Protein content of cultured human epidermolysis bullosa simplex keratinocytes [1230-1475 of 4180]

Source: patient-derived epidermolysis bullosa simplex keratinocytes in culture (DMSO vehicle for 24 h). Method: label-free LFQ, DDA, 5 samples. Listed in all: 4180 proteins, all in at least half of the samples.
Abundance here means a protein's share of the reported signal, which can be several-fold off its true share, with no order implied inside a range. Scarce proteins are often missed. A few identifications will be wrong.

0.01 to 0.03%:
gene_name,protein
ABCF2,ATP-binding cassette sub-family F member 2
ABI1,Abl interactor 1
ADNP,Activity-dependent neuroprotector homeobox protein
ADRM1,Proteasomal ubiquitin receptor ADRM1
AGL,Glycogen debranching enzyme
AK3,"GTP:AMP phosphotransferase AK3, mitochondrial"
AP1B1,AP-1 complex subunit beta-1
APEH,Acylamino-acid-releasing enzyme
ARF4,ADP-ribosylation factor 4
ARHGAP29,Rho GTPase-activating protein 29
ARPP19,cAMP-regulated phosphoprotein 19
ATP1B3,Sodium/potassium-transporting ATPase subunit beta-3
BPNT1,"3'(2'),5'-bisphosphate nucleotidase 1"
BTF3L4,Transcription factor BTF3 homolog 4
BZW2,eIF5-mimic protein 1
CCAR1,Cell division cycle and apoptosis regulator protein 1
CDH3,Cadherin-3
CDK4,Cyclin-dependent kinase 4
CEBPZ,CCAAT/enhancer-binding protein zeta
CEP170,Centrosomal protein of 170 kDa
CIAPIN1,Anamorsin
COPS5,COP9 signalosome complex subunit 5
COPZ1,Coatomer subunit zeta-1
COX4I1,"Cytochrome c oxidase subunit 4 isoform 1, mitochondrial"
CPOX,"Oxygen-dependent coproporphyrinogen-III oxidase, mitochondrial"
CSTA,Cystatin-A
CSTF1,Cleavage stimulation factor subunit 1
CTBP1,C-terminal-binding protein 1
CUL3,Cullin-3
DCTPP1,dCTP pyrophosphatase 1
DCXR,L-xylulose reductase
DDX42,ATP-dependent RNA helicase DDX42
DFFA,DNA fragmentation factor subunit alpha
DHX16,Pre-mRNA-splicing factor ATP-dependent RNA helicase DHX16
DLAT,"Dihydrolipoyllysine-residue acetyltransferase component of pyruvate dehydrogenase complex, mitochondrial"
DNAJB11,DnaJ homolog subfamily B member 11
DNAJC7,DnaJ homolog subfamily C member 7
DNAJC9,DnaJ homolog subfamily C member 9
DNPEP,Aspartyl aminopeptidase
DYNC1LI2,Cytoplasmic dynein 1 light intermediate chain 2
EBNA1BP2,Probable rRNA-processing protein EBP2
EBP,"3-beta-hydroxysteroid-Delta(8),Delta(7)-isomerase"
EDC4,Enhancer of mRNA-decapping protein 4
EIF3J,Eukaryotic translation initiation factor 3 subunit J
EML4,Echinoderm microtubule-associated protein-like 4
ERC1,ELKS/Rab6-interacting/CAST family member 1
FAM98B,Protein FAM98B
GALE,UDP-glucose 4-epimerase
GALNT2,Polypeptide N-acetylgalactosaminyltransferase 2
GATD3,"Glutamine amidotransferase-like class 1 domain-containing protein 3, mitochondrial"
GPS1,COP9 signalosome complex subunit 1
GRB2,Growth factor receptor-bound protein 2
GRWD1,Glutamate-rich WD repeat-containing protein 1
GSDME,Gasdermin-E
GYS1,"Glycogen [starch] synthase, muscle"
HAT1,Histone acetyltransferase type B catalytic subunit
HMGN2,Non-histone chromosomal protein HMG-17
HSDL2,Hydroxysteroid dehydrogenase-like protein 2
IDE,Insulin-degrading enzyme
IDH3B,"Isocitrate dehydrogenase [NAD] subunit beta, mitochondrial"
IFIT2,Interferon-induced protein with tetratricopeptide repeats 2
INS/INS-IGF2,Insulin
INTS7,Integrator complex subunit 7
IPO4,Importin-4
ITGB6,Integrin beta-6
ITPR3,"Inositol 1,4,5-trisphosphate-gated calcium channel ITPR3"
KIFBP,KIF-binding protein
KPNA4,Importin subunit alpha-3
LAMP1,Lysosome-associated membrane glycoprotein 1
LANCL1,Glutathione S-transferase LANCL1
LMAN2,Vesicular integral-membrane protein VIP36
LSM12,Protein LSM12
LSS,Lanosterol synthase
MAP1B,Microtubule-associated protein 1B
MCMBP,Mini-chromosome maintenance complex-binding protein
MCTS1,Malignant T-cell-amplified sequence 1
MEMO1,Protein MEMO1
MOB1A/MOB1B,MOB kinase activator 1A
MRTO4,mRNA turnover protein 4 homolog
MSH2,DNA mismatch repair protein Msh2
MTA2,Metastasis-associated protein MTA2
MYO18A,Unconventional myosin-XVIIIa
NFKB2,Nuclear factor NF-kappa-B p100 subunit
NOC2L,Nucleolar complex protein 2 homolog
NOLC1,Nucleolar and coiled-body phosphoprotein 1
NOP2,28S rRNA (cytosine(4447)-C(5))-methyltransferase
NT5DC1,5'-nucleotidase domain-containing protein 1
NT5E,5'-nucleotidase
NUDT21,Cleavage and polyadenylation specificity factor subunit 5
NUP153,Nuclear pore complex protein Nup153
NUP50,Nuclear pore complex protein Nup50
OAS2,2'-5'-oligoadenylate synthase 2
OCIAD1,OCIA domain-containing protein 1
OXCT1,"Succinyl-CoA:3-ketoacid coenzyme A transferase 1, mitochondrial"
PACSIN2,Protein kinase C and casein kinase substrate in neurons protein 2
PCNP,PEST proteolytic signal-containing nuclear protein
PDLIM4,PDZ and LIM domain protein 4
PFDN1,Prefoldin subunit 1
PKP1,Plakophilin-1
PML,Protein PML
PMPCB,Mitochondrial-processing peptidase subunit beta
PNPT1,"Polyribonucleotide nucleotidyltransferase 1, mitochondrial"
POFUT1,GDP-fucose protein O-fucosyltransferase 1
PPP1CB,Serine/threonine-protein phosphatase PP1-beta catalytic subunit
PPP1R13L,RelA-associated inhibitor
PPP1R18,Phostensin
PPP2R5D,Serine/threonine-protein phosphatase 2A 56 kDa regulatory subunit delta isoform
PPP4R1,Serine/threonine-protein phosphatase 4 regulatory subunit 1
PTBP3,Polypyrimidine tract-binding protein 3
PTGR1,Prostaglandin reductase 1
PTPN12,Tyrosine-protein phosphatase non-receptor type 12
RAB5C,Ras-related protein Rab-5C
RABGAP1,Rab GTPase-activating protein 1
RFC2,Replication factor C subunit 2
RFC4,Replication factor C subunit 4
RFC5,Replication factor C subunit 5
RHOA,Transforming protein RhoA
RIC8A,Chaperone Ric-8A
RO60,RNA-binding protein RO60
RRM2,Ribonucleoside-diphosphate reductase subunit M2
SARG,Specifically androgen-regulated gene protein
SART3,"Spliceosome associated factor 3, U4/U6 recycling protein"
SEC23B,Protein transport protein Sec23B
SEC24D,Protein transport protein Sec24D
SEH1L,Nucleoporin SEH1
SEPHS1,"Selenide, water dikinase 1"
SERPINB1,Leukocyte elastase inhibitor
SERPINB8,Serpin B8
SH3GL1,Endophilin-A2
SH3GLB1,Endophilin-B1
SKIC8,Superkiller complex protein 8
SLC25A11,Mitochondrial 2-oxoglutarate/malate carrier protein
SNRPA1,U2 small nuclear ribonucleoprotein A'
SPAG9,C-Jun-amino-terminal kinase-interacting protein 4
SPATS2L,SPATS2-like protein
SRC,Proto-oncogene tyrosine-protein kinase Src
SYNE1,Nesprin-1
TBC1D2,TBC1 domain family member 2A
TBL1XR1,F-box-like/WD repeat-containing protein TBL1XR1
TBRG4,FAST kinase domain-containing protein 4
TIPRL,TIP41-like protein
TM9SF3,Transmembrane 9 superfamily member 3
TOMM40,Mitochondrial import receptor subunit TOM40 homolog
TTC1,Tetratricopeptide repeat protein 1
TUBG1/TUBG2,Tubulin gamma-1 chain
TXNDC12,Thioredoxin domain-containing protein 12
U2SURP,U2 snRNP-associated SURP motif-containing protein
UBE2Z,Ubiquitin-conjugating enzyme E2 Z
UFD1,Ubiquitin recognition factor in ER-associated degradation protein 1
UFM1,Ubiquitin-fold modifier 1
UNC45A,Protein unc-45 homolog A
UTP18,U3 small nucleolar RNA-associated protein 18 homolog
VBP1,Prefoldin subunit 3
VTA1,Vacuolar protein sorting-associated protein VTA1 homolog
WDR43,WD repeat-containing protein 43
XPO5,Exportin-5
ZC3H15,Zinc finger CCCH domain-containing protein 15
ZNF185,Zinc finger protein 185

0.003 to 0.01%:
gene_name,protein_name
ABRACL,Costars family protein ABRACL
ACADM,"Medium-chain specific acyl-CoA dehydrogenase, mitochondrial"
ACBD3,Golgi resident protein GCP60
AGK,"Acylglycerol kinase, mitochondrial"
AKR7A2,Aflatoxin B1 aldehyde reductase member 2
ANKRD17,Ankyrin repeat domain-containing protein 17
AP1M1,AP-1 complex subunit mu-1
AP3M1,AP-3 complex subunit mu-1
ARFGEF2,Brefeldin A-inhibited guanine nucleotide-exchange protein 2
ARPC5,Actin-related protein 2/3 complex subunit 5
ATOX1,Copper transport protein ATOX1
ATP5MG,"ATP synthase F(0) complex subunit g, mitochondrial"
ATXN10,Ataxin-10
CARHSP1,Calcium-regulated heat-stable protein 1
CD9,CD9 antigen
CDK6,Cyclin-dependent kinase 6
CIAO1,Probable cytosolic iron-sulfur protein assembly protein CIAO1
COPG2,Coatomer subunit gamma-2
CSTF3,Cleavage stimulation factor subunit 3
CUL4A,Cullin-4A
DIABLO,Diablo IAP-binding mitochondrial protein
DNAJC13,DnaJ homolog subfamily C member 13
F3,Tissue factor
FKBP8,Peptidyl-prolyl cis-trans isomerase FKBP8
FTH1,Ferritin heavy chain
GNPNAT1,Glucosamine 6-phosphate N-acetyltransferase
GRSF1,G-rich sequence factor 1
GSK3B,Glycogen synthase kinase-3 beta
H2AC20/H2AC18,Histone H2A type 2-C
HDAC2,Histone deacetylase 2
HNRNPLL,Heterogeneous nuclear ribonucleoprotein L-like
HOOK1,Protein Hook homolog 1
HSPBP1,Hsp70-binding protein 1
ILK,Scaffold protein ILK
ITCH,E3 ubiquitin-protein ligase Itchy homolog
KCTD12,BTB/POZ domain-containing protein KCTD12
KRT19,"Keratin, type I cytoskeletal 19"
LRBA,Lipopolysaccharide-responsive and beige-like anchor protein
LRPAP1,Alpha-2-macroglobulin receptor-associated protein
LUZP1,Leucine zipper protein 1
LYAR,Cell growth-regulating nucleolar protein
MAVS,Mitochondrial antiviral-signaling protein
MICALL1,MICAL-like protein 1
MMP14,Matrix metalloproteinase-14
MOGS,Mannosyl-oligosaccharide glucosidase
MPRIP,Myosin phosphatase Rho-interacting protein
MRPL37,Large ribosomal subunit protein mL37
MVK,Mevalonate kinase
NAE1,NEDD8-activating enzyme E1 regulatory subunit
NAGK,N-acetyl-D-glucosamine kinase
NCAPG,Condensin complex subunit 3
NDUFAF2,NADH dehydrogenase [ubiquinone] 1 alpha subcomplex assembly factor 2
NNT,"NAD(P) transhydrogenase, mitochondrial"
NSDHL,"Sterol-4-alpha-carboxylate 3-dehydrogenase, decarboxylating"
NUP107,Nuclear pore complex protein Nup107
NUP133,Nuclear pore complex protein Nup133
PAIP1,Polyadenylate-binding protein-interacting protein 1
PCYT1A,Choline-phosphate cytidylyltransferase A
PFN2,Profilin-2
PGAM5,"Serine/threonine-protein phosphatase PGAM5, mitochondrial"
PLOD2,"Procollagen-lysine,2-oxoglutarate 5-dioxygenase 2"
PNPO,Pyridoxine-5'-phosphate oxidase
POR,NADPH--cytochrome P450 reductase
PPID,Peptidyl-prolyl cis-trans isomerase D
PPP6C,Serine/threonine-protein phosphatase 6 catalytic subunit
PRRC2A,Protein PRRC2A
PSMD9,26S proteasome non-ATPase regulatory subunit 9
RALA,Ras-related protein Ral-A
ROCK1,Rho-associated protein kinase 1
RPA2,Replication protein A 32 kDa subunit
SCP2,Sterol carrier protein 2
SEC23IP,SEC23-interacting protein
SMAP,Small acidic protein
SNX1,Sorting nexin-1
STRN,Striatin
SUPT5H,Transcription elongation factor SPT5
TBL3,Transducin beta-like protein 3
TFAM,"Transcription factor A, mitochondrial"
THUMPD1,THUMP domain-containing protein 1
TMED7,Transmembrane emp24 domain-containing protein 7
TP63,Tumor protein 63
TSR1,Pre-rRNA-processing protein TSR1 homolog
TUBB3,Tubulin beta-3 chain
UBE2C,Ubiquitin-conjugating enzyme E2 C
UBE2M,NEDD8-conjugating enzyme Ubc12
UBXN1,UBX domain-containing protein 1
VAV2,Guanine nucleotide exchange factor VAV2
WDR5,WD repeat-containing protein 5